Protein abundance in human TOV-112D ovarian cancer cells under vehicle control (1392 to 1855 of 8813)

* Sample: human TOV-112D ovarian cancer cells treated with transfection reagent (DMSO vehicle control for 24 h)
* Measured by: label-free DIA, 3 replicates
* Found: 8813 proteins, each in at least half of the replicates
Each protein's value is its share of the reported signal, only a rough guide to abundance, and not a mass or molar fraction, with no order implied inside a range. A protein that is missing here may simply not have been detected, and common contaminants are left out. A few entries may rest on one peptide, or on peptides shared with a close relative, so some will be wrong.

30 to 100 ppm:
symbol	description
AAAS	Aladin
AAK1	AP2-associated protein kinase 1
AASDHPPT	L-aminoadipate-semialdehyde dehydrogenase-phosphopantetheinyl transferase
ABHD10	Palmitoyl-protein thioesterase ABHD10, mitochondrial
ACAA1	3-ketoacyl-CoA thiolase, peroxisomal
ACADM	Medium-chain specific acyl-CoA dehydrogenase, mitochondrial
ACO1	Cytoplasmic aconitate hydratase
ACOX1	Peroxisomal acyl-coenzyme A oxidase 1
ADNP	Activity-dependent neuroprotector homeobox protein
ADSL	Adenylosuccinate lyase
AGK	Acylglycerol kinase, mitochondrial
AHNAK2	Protein AHNAK2
ANKFY1	Rabankyrin-5
ANXA11	Annexin A11
ANXA7	Annexin A7
AP1G1	AP-1 complex subunit gamma-1
AP1M1	AP-1 complex subunit mu-1
AP2A1	AP-2 complex subunit alpha-1
AP3S2	AP-3 complex subunit sigma-2
APEH	Acylamino-acid-releasing enzyme
APPL1	DCC-interacting protein 13-alpha
ARF6	ADP-ribosylation factor 6
ARHGEF2	Rho guanine nucleotide exchange factor 2
ARL2	ADP-ribosylation factor-like protein 2
ARL6IP5	PRA1 family protein 3
ARMCX3	Armadillo repeat-containing X-linked protein 3
ARPC1B	Actin-related protein 2/3 complex subunit 1B
ARPP19	cAMP-regulated phosphoprotein 19
ASAH1	Acid ceramidase
ASAP1	Arf-GAP with SH3 domain, ANK repeat and PH domain-containing protein 1
ATG3	Ubiquitin-like-conjugating enzyme ATG3
ATP13A1	Endoplasmic reticulum transmembrane helix translocase
ATP2B1	Plasma membrane calcium-transporting ATPase 1
ATP6AP1	V-type proton ATPase subunit S1
ATP6AP2	Renin receptor
ATP6V0A1	V-type proton ATPase 116 kDa subunit a 1
ATP6V1A	V-type proton ATPase catalytic subunit A
ATP6V1C1	V-type proton ATPase subunit C 1
ATP6V1G1	V-type proton ATPase subunit G 1
ATP6V1H	V-type proton ATPase subunit H
ATXN10	Ataxin-10
BCAS2	Pre-mRNA-splicing factor SPF27
BID	BH3-interacting domain death agonist
BIRC6	Dual E2 ubiquitin-conjugating enzyme/E3 ubiquitin-protein ligase BIRC6
BLVRA	Biliverdin reductase A
BRK1	Protein BRICK1
BTAF1	TATA-binding protein-associated factor 172
BUD31	Protein BUD31 homolog
C11orf98	Uncharacterized protein C11orf98
CALD1	Caldesmon
CARHSP1	Calcium-regulated heat-stable protein 1
CAST	Calpastatin
CBFB	Core-binding factor subunit beta
CCDC28B	Coiled-coil domain-containing protein 28B
CCDC47	PAT complex subunit CCDC47
CCNK	Cyclin-K
CD81	CD81 antigen
CDC123	Translation initiation factor eIF2 assembly protein
CDC20	Cell division cycle protein 20 homolog
CDC73	Parafibromin
CDV3	Protein CDV3 homolog
CEBPZ	CCAAT/enhancer-binding protein zeta
CENPV	Centromere protein V
CHCHD1	Small ribosomal subunit protein mS37
CHLSN	Protein cholesin
CHM	Rab proteins geranylgeranyltransferase component A 1
CHMP4B	Charged multivesicular body protein 4b
CIAPIN1	Anamorsin
CIRBP	Cold-inducible RNA-binding protein
CISD2	CDGSH iron-sulfur domain-containing protein 2
CKS1B	Cyclin-dependent kinases regulatory subunit 1
CLPP	ATP-dependent Clp protease proteolytic subunit, mitochondrial
CLPX	ATP-dependent clpX-like chaperone, mitochondrial
CLTB	Clathrin light chain B
CMPK1	UMP-CMP kinase
CNP	2',3'-cyclic-nucleotide 3'-phosphodiesterase
CNTNAP4	Contactin-associated protein-like 4
COBLL1	Cordon-bleu protein-like 1
COL12A1	Collagen alpha-1(XII) chain
COPG1	Coatomer subunit gamma-1
COPS5	COP9 signalosome complex subunit 5
COPS7B	COP9 signalosome complex subunit 7b
COTL1	Coactosin-like protein
CPNE3	Copine-3
CPSF2	Cleavage and polyadenylation specificity factor subunit 2
CPSF3	Cleavage and polyadenylation specificity factor subunit 3
CPSF7	Cleavage and polyadenylation specificity factor subunit 7
CRIP2	Cysteine-rich protein 2
CRKL	Crk-like protein
CRYZ	Quinone oxidoreductase
CTNND1	Catenin delta-1
CTR9	RNA polymerase-associated protein CTR9 homolog
CTTN	Src substrate cortactin
CUL2	Cullin-2
CUL3	Cullin-3
CUL4B	Cullin-4B
CWC22	Pre-mRNA-splicing factor CWC22 homolog
CYB5A	Cytochrome b5
CYC1	Cytochrome c1, heme protein, mitochondrial
CYFIP1	Cytoplasmic FMR1-interacting protein 1
CYP20A1	Cytochrome P450 20A1
DCK	Deoxycytidine kinase
DCTN1	Dynactin subunit 1
DDAH2	Putative hydrolase DDAH2
DIABLO	Diablo IAP-binding mitochondrial protein
DNAJA3	DnaJ homolog subfamily A member 3, mitochondrial
DNAJC2	DnaJ homolog subfamily C member 2
DNASE2	Deoxyribonuclease-2-alpha
DNTTIP2	Deoxynucleotidyltransferase terminal-interacting protein 2
DPH5	Diphthine methyl ester synthase
DPM1	Dolichol-phosphate mannosyltransferase subunit 1
DPP3	Dipeptidyl peptidase 3
DTYMK	Thymidylate kinase
DUSP3	Dual specificity protein phosphatase 3
ECHDC1	Ethylmalonyl-CoA decarboxylase
EDC4	Enhancer of mRNA-decapping protein 4
EIF1AX	Eukaryotic translation initiation factor 1A, X-chromosomal
EIF2B2	Translation initiation factor eIF2B subunit beta
EIF2B4	Translation initiation factor eIF2B subunit delta
EIF4EBP1	Eukaryotic translation initiation factor 4E-binding protein 1
EMC7	Endoplasmic reticulum membrane protein complex subunit 7
EML4	Echinoderm microtubule-associated protein-like 4
ENO2	Gamma-enolase
ENY2	Transcription and mRNA export factor ENY2
ERLIN2	Erlin-2
ERO1A	ERO1-like protein alpha
ESF1	ESF1 homolog
EXOSC2	Exosome complex component RRP4
EXOSC7	Exosome complex component RRP42
F13A1	Coagulation factor XIII A chain
FAF2	FAS-associated factor 2
FAHD1	Oxaloacetate tautomerase FAHD1, mitochondrial
FAHD2A	Oxaloacetate tautomerase FAHD2A, mitochondrial
FAM98A	Protein FAM98A
FAM98B	Protein FAM98B
FASTKD2	FAST kinase domain-containing protein 2, mitochondrial
FDFT1	Squalene synthase
FDXR	NADPH:adrenodoxin oxidoreductase, mitochondrial
FIP1L1	Pre-mRNA 3'-end-processing factor FIP1
FKBP5	Peptidyl-prolyl cis-trans isomerase FKBP5
FMR1	Fragile X messenger ribonucleoprotein 1
FRYL	Protein furry homolog-like
FXR2	RNA-binding protein FXR2
GALK1	Galactokinase
GAMT	Guanidinoacetate N-methyltransferase
GBA1	Lysosomal acid glucosylceramidase
GCA	Grancalcin
GCG	Pro-glucagon
GLA	Alpha-galactosidase A
GLDC	Glycine dehydrogenase (decarboxylating), mitochondrial
GLE1	mRNA export factor GLE1
GOLT1B	Vesicle transport protein GOT1B
GOT1	Aspartate aminotransferase, cytoplasmic
GPHN	Gephyrin
GPKOW	G-patch domain and KOW motifs-containing protein
GSK3B	Glycogen synthase kinase-3 beta
GSS	Glutathione synthetase
GTF2F2	General transcription factor IIF subunit 2
HADH	Hydroxyacyl-coenzyme A dehydrogenase, mitochondrial
HCFC1	Host cell factor 1
HDGFL2	Hepatoma-derived growth factor-related protein 2
HK1	Hexokinase-1
HMGA2	High mobility group protein HMGI-C
HNRNPLL	Heterogeneous nuclear ribonucleoprotein L-like
HSD17B11	Estradiol 17-beta-dehydrogenase 11
HSDL2	Hydroxysteroid dehydrogenase-like protein 2
HUWE1	E3 ubiquitin-protein ligase HUWE1
HYPK	Huntingtin-interacting protein K
IDH3A	Isocitrate dehydrogenase [NAD] subunit alpha, mitochondrial
IDI1	Isopentenyl-diphosphate Delta-isomerase 1
IFT25	Intraflagellar transport protein 25 homolog
IGF2BP2	Insulin-like growth factor 2 mRNA-binding protein 2
IK	Protein Red
IMP4	U3 small nucleolar ribonucleoprotein protein IMP4
INTS4	Integrator complex subunit 4
IPO11	Importin-11
IPO4	Importin-4
IPO9	Importin-9
ISOC1	Isochorismatase domain-containing protein 1
IVD	Isovaleryl-CoA dehydrogenase, mitochondrial
JMJD6	Bifunctional arginine demethylase and lysyl-hydroxylase JMJD6
KLHL9	Kelch-like protein 9
KTN1	Kinectin
LAMTOR1	Ragulator complex protein LAMTOR1
LAMTOR5	Ragulator complex protein LAMTOR5
LARP1	La-related protein 1
LIMA1	LIM domain and actin-binding protein 1
LRRC40	Leucine-rich repeat-containing protein 40
LSM1	U6 snRNA-associated Sm-like protein LSm1
LSM12	Protein LSM12
LSS	Lanosterol synthase
LTV1	Protein LTV1 homolog
LUC7L	Putative RNA-binding protein Luc7-like 1
MAD2L1	Mitotic spindle assembly checkpoint protein MAD2A
MAP1B	Microtubule-associated protein 1B
MAP2K2	Dual specificity mitogen-activated protein kinase kinase 2
MAPT	Microtubule-associated protein tau
MARCKSL1	MARCKS-related protein
MBD3	Methyl-CpG-binding domain protein 3
MBNL1	Muscleblind-like protein 1
METAP1	Methionine aminopeptidase 1
METAP2	Methionine aminopeptidase 2
MGST1	Microsomal glutathione S-transferase 1
MIA3	Transport and Golgi organization protein 1 homolog
MLEC	Malectin
MORF4L1	Mortality factor 4-like protein 1
MPST	3-mercaptopyruvate sulfurtransferase
MRE11	Double-strand break repair protein MRE11
MRPL13	Large ribosomal subunit protein uL13m
MRPL19	Large ribosomal subunit protein bL19m
MRPL22	Large ribosomal subunit protein uL22m
MRPL24	Large ribosomal subunit protein uL24m
MRPL4	Large ribosomal subunit protein uL4m
MRPL53	Large ribosomal subunit protein mL53
MRPL57	Large ribosomal subunit protein mL63
MRPL58	Large ribosomal subunit protein mL62
MRPL9	Large ribosomal subunit protein bL9m
MRPS10	Small ribosomal subunit protein uS10m
MRPS14	Small ribosomal subunit protein uS14m
MRPS18B	Small ribosomal subunit protein mS40
MRPS21	Small ribosomal subunit protein bS21m
MRPS22	Small ribosomal subunit protein mS22
MRPS25	Small ribosomal subunit protein mS25
MRPS26	Small ribosomal subunit protein mS26
MRPS31	Small ribosomal subunit protein mS31
MSH2	DNA mismatch repair protein Msh2
MSX2	Homeobox protein MSX-2
MT-CO1	Cytochrome c oxidase subunit 1
MTCH2	Mitochondrial carrier homolog 2
MTMR9	Myotubularin-related protein 9
NAA10	N-alpha-acetyltransferase 10
NAMPT	Nicotinamide phosphoribosyltransferase
NCAPD2	Condensin complex subunit 1
NCBP1	Nuclear cap-binding protein subunit 1
NCLN	BOS complex subunit NCLN
NCOA5	Nuclear receptor coactivator 5
NDUFA5	NADH dehydrogenase [ubiquinone] 1 alpha subcomplex subunit 5
NDUFA7	NADH dehydrogenase [ubiquinone] 1 alpha subcomplex subunit 7
NDUFAF2	NADH dehydrogenase [ubiquinone] 1 alpha subcomplex assembly factor 2
NDUFAF4	NADH dehydrogenase [ubiquinone] 1 alpha subcomplex assembly factor 4
NDUFS4	NADH dehydrogenase [ubiquinone] iron-sulfur protein 4, mitochondrial
NDUFS7	NADH dehydrogenase [ubiquinone] iron-sulfur protein 7, mitochondrial
NDUFV1	NADH dehydrogenase [ubiquinone] flavoprotein 1, mitochondrial
NIPSNAP2	Protein NipSnap homolog 2
NIT2	Omega-amidase NIT2
NOB1	RNA-binding protein NOB1
NOC2L	Nucleolar complex protein 2 homolog
NOC3L	Nucleolar complex protein 3 homolog
NOP14	Nucleolar protein 14
NPLOC4	Nuclear protein localization protein 4 homolog
NR3C1	Glucocorticoid receptor
NRBP1	Nuclear receptor-binding protein
NT5DC1	5'-nucleotidase domain-containing protein 1
NUCB2	Nucleobindin-2
NUDCD1	NudC domain-containing protein 1
NUFIP1	FMR1-interacting protein NUFIP1
NUP205	Nuclear pore complex protein Nup205
NUP210	Nuclear pore membrane glycoprotein 210
NUP214	Nuclear pore complex protein Nup214
NUP35	Nucleoporin NUP35
NUP37	Nucleoporin Nup37
NUP54	Nucleoporin p54
NUP98	Nuclear pore complex protein Nup98-Nup96
OGDH	2-oxoglutarate dehydrogenase complex component E1
ORC3	Origin recognition complex subunit 3
P3H3	Prolyl 3-hydroxylase 3
PACSIN2	Protein kinase C and casein kinase substrate in neurons protein 2
PAPOLA	Poly(A) polymerase alpha
PBK	Lymphokine-activated killer T-cell-originated protein kinase
PCYOX1	Prenylcysteine oxidase 1
PCYT1A	Choline-phosphate cytidylyltransferase A
PDCD10	Programmed cell death protein 10
PDCL3	Phosducin-like protein 3
PDLIM7	PDZ and LIM domain protein 7
PDXDC1	Pyridoxal-dependent decarboxylase domain-containing protein 1
PFKFB4	6-phosphofructo-2-kinase/fructose-2,6-bisphosphatase 4
PFN2	Profilin-2
PGM1	Phosphoglucomutase-1
PGM2	Phosphopentomutase
PGP	Glycerol-3-phosphate phosphatase
PHAX	Phosphorylated adapter RNA export protein
PHF6	PHD finger protein 6
PIN1	Peptidyl-prolyl cis-trans isomerase NIMA-interacting 1
PITPNB	Phosphatidylinositol transfer protein beta isoform
PKN2	Serine/threonine-protein kinase N2
PLBD1	Phospholipase B-like 1
PLPBP	Pyridoxal phosphate homeostasis protein
PMM2	Phosphomannomutase 2
PMPCA	Mitochondrial-processing peptidase subunit alpha
PMPCB	Mitochondrial-processing peptidase subunit beta
PMVK	Phosphomevalonate kinase
PNO1	RNA-binding protein PNO1
PNPT1	Polyribonucleotide nucleotidyltransferase 1, mitochondrial
POLR1G	DNA-directed RNA polymerase I subunit RPA34
POLR2A	DNA-directed RNA polymerase II subunit RPB1
POLR2C	DNA-directed RNA polymerase II subunit RPB3
POLR2D	DNA-directed RNA polymerase II subunit RPB4
POLRMT	DNA-directed RNA polymerase, mitochondrial
PPP1R14B	Protein phosphatase 1 regulatory subunit 14B
PPP2R5E	Serine/threonine-protein phosphatase 2A 56 kDa regulatory subunit epsilon isoform
PPP3CB	Serine/threonine-protein phosphatase 2B catalytic subunit beta isoform
PPP4C	Serine/threonine-protein phosphatase 4 catalytic subunit
PPP4R3A	Serine/threonine-protein phosphatase 4 regulatory subunit 3A
PPP5C	Serine/threonine-protein phosphatase 5
PPP6C	Serine/threonine-protein phosphatase 6 catalytic subunit
PPT1	Palmitoyl-protein thioesterase 1
PRAF2	PRA1 family protein 2
PRKACA	cAMP-dependent protein kinase catalytic subunit alpha
PRKAR2A	cAMP-dependent protein kinase type II-alpha regulatory subunit
PRKRA	Interferon-inducible double-stranded RNA-dependent protein kinase activator A
PRPF3	U4/U6 small nuclear ribonucleoprotein Prp3
PRPF4	U4/U6 small nuclear ribonucleoprotein Prp4
PRPF6	Pre-mRNA-processing factor 6
PRPS1	Ribose-phosphate pyrophosphokinase 1
PRPSAP2	Phosphoribosyl pyrophosphate synthase-associated protein 2
PRTFDC1	Phosphoribosyltransferase domain-containing protein 1
PSMA1	Proteasome subunit alpha type-1
PSMD5	26S proteasome non-ATPase regulatory subunit 5
PSMD8	26S proteasome non-ATPase regulatory subunit 8
PSMD9	26S proteasome non-ATPase regulatory subunit 9
PSME1	Proteasome activator complex subunit 1
PSME2	Proteasome activator complex subunit 2
PSMF1	Proteasome inhibitor PI31 subunit
PSPC1	Paraspeckle component 1
PTCD3	Small ribosomal subunit protein mS39
PTGES2	Prostaglandin E synthase 2
PTPN11	Tyrosine-protein phosphatase non-receptor type 11
PUM3	Pumilio homolog 3
PUS1	Pseudouridylate synthase 1 homolog
PWP1	Periodic tryptophan protein 1 homolog
PYGL	Glycogen phosphorylase, liver form
QPRT	Nicotinate-nucleotide pyrophosphorylase [carboxylating]
QTRT1	Queuine tRNA-ribosyltransferase catalytic subunit 1
QTRT2	Queuine tRNA-ribosyltransferase accessory subunit 2
RAB13	Ras-related protein Rab-13
RAB14	Ras-related protein Rab-14
RAB23	Ras-related protein Rab-23
RAB34	Ras-related protein Rab-34
RANBP3	Ran-binding protein 3
RBM10	RNA-binding protein 10
RBM17	Splicing factor 45
RBM34	RNA-binding protein 34
RCOR1	REST corepressor 1
RDX	Radixin
RFC2	Replication factor C subunit 2
RIF1	Telomere-associated protein RIF1
RP2	Protein XRP2
RPE	Ribulose-phosphate 3-epimerase
RPF2	Ribosome production factor 2 homolog
RPIA	Ribose-5-phosphate isomerase
RPRD1A	Regulation of nuclear pre-mRNA domain-containing protein 1A
RPS6KA3	Ribosomal protein S6 kinase alpha-3
RPS6KB1	Ribosomal protein S6 kinase beta-1
RRAS	Ras-related protein R-Ras
RRP12	RRP12-like protein
RRP9	U3 small nucleolar RNA-interacting protein 2
SACS	Sacsin
SARM1	NAD(+) hydrolase SARM1
SARS2	Serine--tRNA ligase, mitochondrial
SCAF4	SR-related and CTD-associated factor 4
SCARB1	Scavenger receptor class B member 1
SCCPDH	Saccharopine dehydrogenase-like oxidoreductase
SCFD1	Sec1 family domain-containing protein 1
SDHB	Succinate dehydrogenase [ubiquinone] iron-sulfur subunit, mitochondrial
SEC23A	Protein transport protein Sec23A
SEC23IP	SEC23-interacting protein
SEPHS1	Selenide, water dikinase 1
SH3BGRL3	SH3 domain-binding glutamic acid-rich-like protein 3
SLC25A24	Mitochondrial adenyl nucleotide antiporter SLC25A24
SLC35B2	Adenosine 3'-phospho 5'-phosphosulfate transporter 1
SLC4A1AP	Kanadaptin
SLX9	Ribosome biogenesis protein SLX9 homolog
SMAD5	Mothers against decapentaplegic homolog 5
SMARCA5	SWI/SNF-related matrix-associated actin-dependent regulator of chromatin subfamily A member 5
SMARCB1	SWI/SNF-related matrix-associated actin-dependent regulator of chromatin subfamily B member 1
SMARCC1	SWI/SNF complex subunit SMARCC1
SMARCC2	SWI/SNF complex subunit SMARCC2
SMC1A	Structural maintenance of chromosomes protein 1A
SMCHD1	Structural maintenance of chromosomes flexible hinge domain-containing protein 1
SMNDC1	Survival of motor neuron-related-splicing factor 30
SNAP23	Synaptosomal-associated protein 23
SNRPC	U1 small nuclear ribonucleoprotein C
SNW1	SNW domain-containing protein 1
SNX5	Sorting nexin-5
SPCS2	Signal peptidase complex subunit 2
SPCS3	Signal peptidase complex subunit 3
SPTLC1	Serine palmitoyltransferase 1
SQSTM1	Sequestosome-1
SRP19	Signal recognition particle 19 kDa protein
SRP54	Signal recognition particle subunit SRP54
SRRT	Serrate RNA effector molecule homolog
STAG2	Cohesin subunit SA-2
STAMBP	STAM-binding protein
STAU1	Double-stranded RNA-binding protein Staufen homolog 1
STK26	Serine/threonine-protein kinase 26
STRN	Striatin
SUMO1	Small ubiquitin-related modifier 1
TAX1BP3	Tax1-binding protein 3
TBCB	Tubulin-folding cofactor B
TBCD	Tubulin-specific chaperone D
TBL3	Transducin beta-like protein 3
TCEA1	Transcription elongation factor A protein 1
TCEAL4	Transcription elongation factor A protein-like 4
TEX10	Testis-expressed protein 10
THEM6	Protein THEM6
THOC2	THO complex subunit 2
THOC3	THO complex subunit 3
TIMM23	Mitochondrial import inner membrane translocase subunit Tim23
TLE1	Transducin-like enhancer protein 1
TM9SF2	Transmembrane 9 superfamily member 2
TMED2	Transmembrane emp24 domain-containing protein 2
TMEM11	Transmembrane protein 11, mitochondrial
TMEM43	Transmembrane protein 43
TMX3	Protein disulfide-isomerase TMX3
TOLLIP	Toll-interacting protein
TOMM34	Mitochondrial import receptor subunit TOM34
TOMM70	Mitochondrial import receptor subunit TOM70
TP53BP1	TP53-binding protein 1
TRAF2	TNF receptor-associated factor 2
TRAPPC3	Trafficking protein particle complex subunit 3
TRIP12	E3 ubiquitin-protein ligase TRIP12
TRIP13	Pachytene checkpoint protein 2 homolog
TRRAP	Transformation/transcription domain-associated protein
TSPAN3	Tetraspanin-3
TSPO	Translocator protein
TUBG1	Tubulin gamma-1 chain
TXLNA	Alpha-taxilin
TXN2	Thioredoxin, mitochondrial
TXNDC17	Thioredoxin domain-containing protein 17
TYMS	Thymidylate synthase
UBA6	Ubiquitin-like modifier-activating enzyme 6
UBE2E3	Ubiquitin-conjugating enzyme E2 E3
UBQLN1	Ubiquilin-1
UBR4	E3 ubiquitin-protein ligase UBR4
UCHL5	Ubiquitin carboxyl-terminal hydrolase isozyme L5
UFC1	Ubiquitin-fold modifier-conjugating enzyme 1
UHRF1	E3 ubiquitin-protein ligase UHRF1
UMPS	Uridine 5'-monophosphate synthase
UNC45A	Protein unc-45 homolog A
UPF1	Regulator of nonsense transcripts 1
UQCRQ	Cytochrome b-c1 complex subunit 8
URB1	Nucleolar pre-ribosomal-associated protein 1
UROD	Uroporphyrinogen decarboxylase
USO1	General vesicular transport factor p115
USP11	Ubiquitin carboxyl-terminal hydrolase 11
USP39	Ubiquitin carboxyl-terminal hydrolase 39
USP9X	Ubiquitin carboxyl-terminal hydrolase 9X
UTP18	U3 small nucleolar RNA-associated protein 18 homolog
UTP20	Small subunit processome component 20 homolog
VASP	Vasodilator-stimulated phosphoprotein
VCPIP1	Deubiquitinating protein VCPIP1
VKORC1L1	Vitamin K epoxide reductase complex subunit 1-like protein 1
VPS25	Vacuolar protein-sorting-associated protein 25
VPS4B	Vacuolar protein sorting-associated protein 4B
WARS1	Tryptophan--tRNA ligase, cytoplasmic
WASHC5	WASH complex subunit 5
WBP11	WW domain-binding protein 11
WDHD1	WD repeat and HMG-box DNA-binding protein 1
WDR18	WD repeat-containing protein 18
WDR3	WD repeat-containing protein 3
WDR36	WD repeat-containing protein 36
YARS2	Tyrosine--tRNA ligase, mitochondrial
ZFR	Zinc finger RNA-binding protein
ZNF706	Zinc finger protein 706